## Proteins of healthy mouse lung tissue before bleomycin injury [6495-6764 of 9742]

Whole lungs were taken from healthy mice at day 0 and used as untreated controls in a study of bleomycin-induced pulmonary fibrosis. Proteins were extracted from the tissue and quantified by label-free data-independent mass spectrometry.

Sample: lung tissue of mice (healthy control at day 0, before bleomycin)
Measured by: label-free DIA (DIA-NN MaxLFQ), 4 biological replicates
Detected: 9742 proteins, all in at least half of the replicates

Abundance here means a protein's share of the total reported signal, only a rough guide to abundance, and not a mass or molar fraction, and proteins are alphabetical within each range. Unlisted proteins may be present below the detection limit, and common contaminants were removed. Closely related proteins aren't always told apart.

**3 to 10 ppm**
3110082I17Rik (RIKEN cDNA 3110082I17 gene) [A0A0G2JEY4]
Acan (Aggrecan core protein) [Q61282]
Adap1 (Adap1 protein) [E9PY16]
Adarb1 (Double-stranded RNA-specific editase 1) [Q91ZS8]
Adhfe1 (Hydroxyacid-oxoacid transhydrogenase, mitochondrial) [Q8R0N6]
Afg2b (ATPase family gene 2 protein homolog B) [A0A7N9VSG0]
Ahsa2 (Activator of 90 kDa heat shock protein ATPase homolog 2) [Q8N9S3]
Akr1c19 (Aldo-keto reductase family 1, member C19) [G3X9Y6]
Alg12 (Dol-P-Man:Man(7)GlcNAc(2)-PP-Dol alpha-1,6-mannosyltransferase) [Q8VDB2]
Amz2 (Archaemetzincin-2) [Q400C8]
Ankrd27 (Ankyrin repeat domain-containing protein 27) [Q3UMR0]
Ap4s1 (AP-4 complex subunit sigma-1) [Q9WVL1]
Ap5b1 (AP-5 complex subunit beta-1) [Q3TAP4]
Apoc3 (Apolipoprotein C-III) [P33622]
Arel1 (Apoptosis-resistant E3 ubiquitin protein ligase 1) [Q8CHG5]
Atat1 (Alpha-tubulin N-acetyltransferase 1) [Q8K341]
B3gat3 (Galactosylgalactosylxylosylprotein 3-beta-glucuronosyltransferase 3) [P58158]
B9d1 (B9 domain-containing protein 1) [Q9R1S0]
Baz1a (Bromodomain adjacent to zinc finger domain protein 1A) [O88379]
Bbx (HMG box transcription factor BBX) [Q8VBW5]
Bcl7c (B-cell CLL/lymphoma 7 protein family member C) [O08664]
Bcor (BCL-6 corepressor) [Q8CGN4]
Bdh1 (D-beta-hydroxybutyrate dehydrogenase, mitochondrial) [Q80XN0]
Bend7 (BEN domain-containing protein 7) [Q8BSV3]
Bfar (Bifunctional apoptosis regulator) [Q8R079]
Bmp3 (Bone morphogenetic protein 3) [Q8BHE5]
Bms1 (Bms1-type G domain-containing protein) [Q6PGF5]
Caap1 (Caspase activity and apoptosis inhibitor 1) [Q8VDY9]
Capsl (Calcyphosin-like protein) [Q6P8Y1]
Cbx8 (Chromobox protein homolog 8) [Q9QXV1]
Ccdc102a (Coiled-coil domain-containing protein 102A) [Q3TMW1]
Ccdc110 (Coiled-coil domain-containing protein 110) [Q3V125]
Ccdc15 (Coiled-coil domain-containing protein 15) [Q8C9M2]
Ccdc187 (Coiled-coil domain containing 187) [A0A2I3BPI0]
Cd248 (Endosialin) [Q91V98]
Cd79a (B-cell antigen receptor complex-associated protein alpha chain) [P11911]
Cdc34 (Ubiquitin-conjugating enzyme E2 R1) [Q8CFI2]
Cdc42ep2 (Cdc42 effector protein 2) [Q8JZX9]
Cep43 (Centrosomal protein 43) [Q66JX5]
Cfap410 (Cilia- and flagella-associated protein 410) [Q8C6G1]
Cfap418 (Cilia- and flagella-associated protein 418) [Q3UJP5]
Chd8 (Chromodomain-helicase-DNA-binding protein 8) [Q09XV5]
Chic2 (Cysteine-rich hydrophobic domain-containing protein 2) [Q9D9G3]
Cir1 (Corepressor interacting with RBPJ 1) [Q9DA19]
Cldn13 (Claudin-13) [Q9Z0S4]
Cnnm4 (Metal transporter CNNM4) [Q69ZF7]
Cnot7 (CCR4-NOT transcription complex subunit 7) [Q60809]
Cntln (Centlein) [A2AM05]
Col16a1 (Collagen alpha-1(XVI) chain) [Q8BLX7]
Col4a6 (Collagen, type IV, alpha 6) [B1AVK5]
Cops7b (COP9 signalosome complex subunit 7b) [Q8BV13]
Cox4i2 (Cytochrome c oxidase subunit 4 isoform 2, mitochondrial) [Q91W29]
Cry2 (Cryptochrome-2) [Q9R194]
Ctsk (Cathepsin K) [P55097]
Cul7 (Cullin-7) [Q8VE73]
Cwc27 (Spliceosome-associated protein CWC27 homolog) [Q3TKY6]
Dera (Deoxyribose-phosphate aldolase) [Q91YP3]
Dicer1 (Endoribonuclease Dicer) [Q8R418]
Dlg5 (Disks large homolog 5) [E9Q9R9]
Dmpk (Myotonin-protein kinase) [P54265]
Dnaaf9 (Dynein axonemal assembly factor 9) [Q7TT23]
Dnai2 (Dynein axonemal intermediate chain 2) [A2AC93]
Dnajc21 (DnaJ homolog subfamily C member 21) [E9Q8D0]
Dnttip1 (Deoxynucleotidyltransferase terminal-interacting protein 1) [Q99LB0]
Dph6 (Diphthine--ammonia ligase) [Q9CQ28]
Dyrk1b (Dual specificity tyrosine-phosphorylation-regulated kinase 1B) [Q9Z188]
Ecd (Protein ecdysoneless homolog) [Q9CS74]
Eepd1 (Endonuclease/exonuclease/phosphatase family domain-containing protein 1) [Q3TGW2]
Efcc1 (EF-hand and coiled-coil domain-containing protein 1) [Q9JJF6]
Etl4 (Enhancer trap locus 4) [E9QAU4]
Etv6 (Transcription factor ETV6) [P97360]
Evi5l (Ecotropic viral integration site 5 like) [H3BKQ3]
Fads2 (Acyl-CoA 6-desaturase) [Q9Z0R9]
Fahd1 (Oxaloacetate tautomerase FAHD1, mitochondrial) [Q8R0F8]
Fam76b (Protein FAM76B) [Q80XP8]
Fbxo11 (F-box only protein 11) [Q7TPD1]
Fbxo3 (F-box only protein 3) [Q9DC63]
Fbxo30 (F-box only protein 30) [Q8BJL1]
Fbxw17 (F-box and WD-40 domain protein 17) [Q8CFE8]
Fes (Tyrosine-protein kinase Fes/Fps) [P16879]
Fgfr1op2 (FGFR1 oncogene partner 2 homolog) [Q9CRA9]
Fkbp14 (Peptidyl-prolyl cis-trans isomerase FKBP14) [P59024]
Fkbpl (FK506-binding protein-like) [O35450]
Foxf1 (Forkhead box protein F1) [Q61080]
Foxred1 (FAD-dependent oxidoreductase domain-containing protein 1) [Q3TQB2]
Fpgs (Folylpolyglutamate synthase, mitochondrial) [P48760]
Fstl1 (Follistatin-related protein 1) [Q62356]
Furin (Furin) [P23188]
gag (Gag protein) [G4V4Z2]
Galnt3 (Polypeptide N-acetylgalactosaminyltransferase 3) [P70419]
Gamt (Guanidinoacetate N-methyltransferase) [O35969]
Gas2l2 (GAS2-like protein 2) [Q5SSG4]
Gdap2 (Ganglioside-induced differentiation-associated protein 2) [Q9DBL2]
Get1 (Guided entry of tail-anchored proteins factor 1) [Q8K0D7]
Gfod2 (Glucose-fructose oxidoreductase domain-containing protein 2) [Q9CYH5]
Ggt1 (Glutathione hydrolase 1 proenzyme) [Q60928]
Gmip (GEM-interacting protein) [Q6PGG2]
Gpr155 (Lysosomal cholesterol signaling protein) [A2AWR3]
Gps2 (G protein pathway suppressor 2) [Q921N8]
Grcc10 (Protein C10) [O35127]
Grtp1 (Growth hormone-regulated TBC protein 1) [Q9D3N8]
Gxylt1 (Glucoside xylosyltransferase 1) [Q3UHH8]
H2-T23 (H-2 class I histocompatibility antigen, D-37 alpha chain) [P06339]
Heatr6 (HEAT repeat-containing protein 6) [Q6P1G0]
Hecw2 (E3 ubiquitin-protein ligase HECW2) [Q6I6G8]
Helb (DNA helicase B) [Q6NVF4]
Herc2 (E3 ubiquitin-protein ligase HERC2) [Q4U2R1]
Hgfac (Hepatocyte growth factor activator serine protease) [Q9R098]
Hoga1 (4-hydroxy-2-oxoglutarate aldolase, mitochondrial) [Q9DCU9]
Hopx (Homeodomain-only protein) [Q8R1H0]
Hps5 (BLOC-2 complex member HPS5) [P59438]
Htra1 (Serine protease HTRA1) [Q9R118]
Iap (IgE-binding protein) [P03975]
Ifrd1 (Interferon-related developmental regulator 1) [P19182]
Ift25 (Intraflagellar transport protein 25 homolog) [Q9D6H2]
Igfbp4 (Insulin-like growth factor-binding protein 4) [P47879]
IGHG2 (IgG2) [A0A4E9G461]
Ighv1-77 (Immunoglobulin heavy variable 1-77) [A0A0B4J1M0]
Ighv7-1 (Immunoglobulin heavy variable 7-1) [A0A075B5S2]
Igkv4-58 (Immunoglobulin kappa variable 4-58) [A0A075B5M3]
Impa2 (Inositol monophosphatase 2) [Q91UZ5]
Ints12 (Integrator complex subunit 12) [Q9D168]
Ints6 (Integrator complex subunit 6) [Q6PCM2]
Ipo8 (Importin-8) [Q7TMY7]
Isg20l2 (Interferon-stimulated 20 kDa exonuclease-like 2) [Q3U1G5]
Jund (Transcription factor JunD) [P15066]
Katnb1 (Katanin p80 WD40 repeat-containing subunit B1) [Q8BG40]
Katnip (Katanin-interacting protein) [Q8C753]
Kif16b (Kinesin-like protein KIF16B) [B1AVY7]
Klf3 (Krueppel-like factor 3) [Q60980]
Kptn (KICSTOR complex protein kaptin) [Q8VCX6]
Kti12 (Protein KTI12 homolog) [Q9D1R2]
Lage3 (EKC/KEOPS complex subunit Lage3) [Q9CR70]
Lamtor3 (Ragulator complex protein LAMTOR3) [O88653]
Lgals8 (Galectin-8) [Q9JL15]
Lrrc41 (Leucine-rich repeat-containing protein 41) [Q8K1C9]
Map3k6 (Mitogen-activated protein kinase kinase kinase 6) [Q9WTR2]
Mapk13 (Mitogen-activated protein kinase 13) [Q9Z1B7]
Mblac2 (Acyl-coenzyme A thioesterase MBLAC2) [Q8BL86]
Mcm3ap (Germinal-center associated nuclear protein) [Q9WUU9]
Mea1 (Male-enhanced antigen 1) [Q64327]
Med25 (Mediator of RNA polymerase II transcription subunit 25) [Q8VCB2]
Mettl3 (N(6)-adenosine-methyltransferase catalytic subunit METTL3) [Q8C3P7]
Mettl9 (Protein-L-histidine N-pros-methyltransferase) [Q9EPL4]
Mgam (Maltase-glucoamylase) [A0A571BF69]
Mphosph6 (M-phase phosphoprotein 6) [Q9D1Q1]
Mrpl18 (Large ribosomal subunit protein uL18m) [Q9CQL5]
Mrps31 (Small ribosomal subunit protein mS31) [Q61733]
Mst1r (Macrophage-stimulating protein receptor) [Q62190]
Mtfp1 (Mitochondrial fission process protein 1) [Q9CRB8]
Naa20 (N-alpha-acetyltransferase 20) [P61600]
Nab1 (NGFI-A-binding protein 1) [Q61122]
Nbr1 (Next to BRCA1 gene 1 protein) [P97432]
Ncoa6 (Nuclear receptor coactivator 6) [Q9JL19]
Ndel1 (Nuclear distribution protein nudE-like 1) [Q9ERR1]
Nme5 (Nucleoside diphosphate kinase homolog 5) [Q99MH5]
Noc2l (Nucleolar complex protein 2 homolog) [Q9WV70]
Nphp4 (Nephrocystin-4) [P59240]
Npr3 (Atrial natriuretic peptide receptor 3) [P70180]
Ntan1 (Protein N-terminal asparagine amidohydrolase) [Q64311]
Oas3 (2'-5'-oligoadenylate synthase 3) [Q8VI93]
Ogfod1 (Prolyl 3-hydroxylase OGFOD1) [Q3U0K8]
P3h3 (Prolyl 3-hydroxylase 3) [Q8CG70]
Pacc1 (Proton-activated chloride channel) [Q9D771]
Padi2 (Protein-arginine deiminase type-2) [Q08642]
Parvg (Gamma-parvin) [Q9ERD8]
Pdcl (Phosducin-like protein) [Q9DBX2]
Pde2a (cGMP-dependent 3',5'-cyclic phosphodiesterase) [Q922S4]
Pdk4 ([Pyruvate dehydrogenase (acetyl-transferring)] kinase isozyme 4, mitochondrial) [O70571]
Pdzd11 (PDZ domain-containing protein 11) [Q9CZG9]
Pex11b (Peroxisomal membrane protein 11B) [Q9Z210]
Pex7 (Peroxisomal targeting signal 2 receptor) [P97865]
Phf1 (PHD finger protein 1) [Q9Z1B8]
Phf10 (PHD finger protein 10) [Q9D8M7]
Phf23 (PHD finger protein 23) [Q8BSN5]
Phf24 (PHD finger protein 24) [Q80TL4]
Phf8 (Histone lysine demethylase PHF8) [Q80TJ7]
Pip4p1 (Type 1 phosphatidylinositol 4,5-bisphosphate 4-phosphatase) [Q3TWL2]
Plekhh1 (Pleckstrin homology domain-containing family H member 1) [Q80TI1]
Plekhh2 (Pleckstrin homology domain-containing family H member 2) [Q8C115]
Pogz (Pogo transposable element with ZNF domain) [Q8BZH4]
Pou2f1 (POU domain, class 2, transcription factor 1) [P25425]
Prkcz (Protein kinase C zeta type) [Q02956]
Prmt9 (Protein arginine N-methyltransferase 9) [Q3U3W5]
Prr15l (Proline-rich protein 15-like protein) [Q8JZM2]
Ptpn4 (Tyrosine-protein phosphatase non-receptor type 4) [Q9WU22]
Pwwp3a (PWWP domain-containing DNA repair factor 3A) [Q6DID5]
Q8R3C1 (Uncharacterized protein C2orf42 homolog)
R3hcc1l (Coiled-coil domain-containing protein R3HCC1L) [Q8BJM3]
Rassf7 (Ras association domain-containing protein 7) [Q9DD19]
Rbfox2 (RNA binding protein fox-1 homolog 2) [Q8BP71]
Rbm19 (Probable RNA-binding protein 19) [Q8R3C6]
Rbm34 (RNA-binding protein 34) [Q8C5L7]
Rcbtb2 (RCC1 and BTB domain-containing protein 2) [Q99LJ7]
Rhbdd1 (Rhomboid-related protein 4) [Q8BHC7]
Rhof (Rho-related GTP-binding protein RhoF) [Q8BYP3]
Rmc1 (Regulator of MON1-CCZ1 complex) [Q8VC42]
Rmnd1 (Required for meiotic nuclear division protein 1 homolog) [Q8CI78]
Rnf121 (E3 ubiquitin ligase Rnf121) [Q8R1Z9]
Rnf216 (E3 ubiquitin-protein ligase RNF216) [P58283]
Rnf25 (E3 ubiquitin-protein ligase RNF25) [Q9QZR0]
Ror2 (Tyrosine-protein kinase transmembrane receptor ROR2) [Q9Z138]
Rpp30 (Ribonuclease P protein subunit p30) [O88796]
Rtn4ip1 (NAD(P)H oxidoreductase RTN4IP1, mitochondrial) [Q924D0]
Ryr1 (Ryanodine receptor 1) [E9PZQ0]
Sars2 (Serine--tRNA ligase, mitochondrial) [Q9JJL8]
scFv (ScFv 6H8 protein) [Q7TQM2]
Scube2 (Signal peptide, CUB and EGF-like domain-containing protein 2) [Q9JJS0]
Sdhaf1 (Succinate dehydrogenase assembly factor 1, mitochondrial) [Q3U276]
Sema4d (Semaphorin-4D) [O09126]
Senp1 (Sentrin-specific protease 1) [P59110]
Serpina3c (Serine protease inhibitor A3C) [P29621]
Serpinb2 (Plasminogen activator inhibitor 2, macrophage) [P12388]
Shc4 (SHC-transforming protein 4) [Q6S5L9]
Siglec5 (Sialic acid-binding Ig-like lectin 5) [Q920G3]
Sin3b (Paired amphipathic helix protein Sin3b) [Q62141]
Slc16a9 (Monocarboxylate transporter 9) [Q7TM99]
Slc35f6 (Solute carrier family 35 member F6) [Q8VE96]
Slc38a7 (Sodium-coupled neutral amino acid transporter 7) [Q8BWH0]
Slu7 (Pre-mRNA-splicing factor SLU7) [Q8BHJ9]
Smarcad1 (SWI/SNF-related matrix-associated actin-dependent regulator of chromatin subfamily A containing DEAD/H box 1) [Q04692]
Smc5 (Structural maintenance of chromosomes protein 5) [Q8CG46]
Smg7 (Nonsense-mediated mRNA decay factor SMG7) [Q5RJH6]
Snx29 (Sorting nexin-29) [Q9D3S3]
Ss18 (Protein SSXT) [Q62280]
Ssh2 (Protein phosphatase Slingshot homolog 2) [Q5SW75]
Ston2 (Stonin-2) [Q8BZ60]
Stx16 (Syntaxin-16) [Q8BVI5]
Suds3 (Sin3 histone deacetylase corepressor complex component SDS3) [Q8BR65]
Sytl2 (Synaptotagmin-like protein 2) [Q99N50]
Szt2 (KICSTOR complex protein SZT2) [A2A9C3]
Taf3 (Transcription initiation factor TFIID subunit 3) [Q5HZG4]
Tbc1d12 (TBC1 domain family member 12) [Q6A039]
Tbl3 (Transducin beta-like protein 3) [Q8C4J7]
Tekt1 (Tektin-1) [Q9DAJ2]
Tent4b (Terminal nucleotidyltransferase 4B) [Q68ED3]
Them4 (Acyl-coenzyme A thioesterase THEM4) [Q3UUI3]
Timmdc1 (Complex I assembly factor TIMMDC1, mitochondrial) [Q8BUY5]
Tjap1 (Tight junction-associated protein 1) [Q9DCD5]
Tle4 (Transducin-like enhancer protein 4) [Q62441]
Tmem163 (Transmembrane protein 163) [Q8C996]
Tmem87b (Transmembrane protein 87B) [Q8BKU8]
Tram2 (Translocating chain-associated membrane protein 2) [Q924Z5]
Trex1 (Three-prime repair exonuclease 1) [Q91XB0]
Trim2 (Tripartite motif-containing protein 2) [Q9ESN6]
Trmu (Mitochondrial tRNA-specific 2-thiouridylase 1) [Q9DAT5]
Trnau1ap (tRNA selenocysteine 1-associated protein 1) [Q80VC6]
Ttc21a (Tetratricopeptide repeat protein 21A) [Q8C0S4]
Tti1 (TELO2-interacting protein 1 homolog) [Q91V83]
Ttl (Tubulin--tyrosine ligase) [P38585]
Tubgcp4 (Gamma-tubulin complex component 4) [Q9D4F8]
Ubl7 (Ubiquitin-like protein 7) [Q91W67]
Uhrf2 (E3 ubiquitin-protein ligase UHRF2) [Q7TMI3]
Usf2 (Upstream stimulatory factor 2) [Q64705]
Usp16 (Ubiquitin carboxyl-terminal hydrolase 16) [Q99LG0]
Usp33 (Ubiquitin carboxyl-terminal hydrolase 33) [Q8R5K2]
Usp40 (Ubiquitin carboxyl-terminal hydrolase 40) [Q8BWR4]
Vipr2 (Vasoactive intestinal polypeptide receptor 2) [P41588]
Vps37a (Vacuolar protein sorting-associated protein 37A) [Q8CHS8]
Wdr4 (tRNA (guanine-N(7)-)-methyltransferase non-catalytic subunit WDR4) [Q9EP82]
Yrdc (Threonylcarbamoyl-AMP synthase) [Q3U5F4]
Zfp512b (Zinc finger protein 512B) [B7ZCR6]
Zfpm1 (Zinc finger protein ZFPM1) [O35615]
Zfyve9 (Zinc finger FYVE domain-containing protein) [A2A8R0]
Znf281 (Zinc finger protein 281) [Q99LI5]
Znf579 (Zinc finger protein 579) [Q80VM4]
Znf687 (Zinc finger protein 687) [Q9D2D7]
Znf703 (Zinc finger protein 703) [P0CL69]
Znf706 (Zinc finger protein 706) [Q9D115]
Znf800 (Zinc finger protein 800) [Q0VEE6]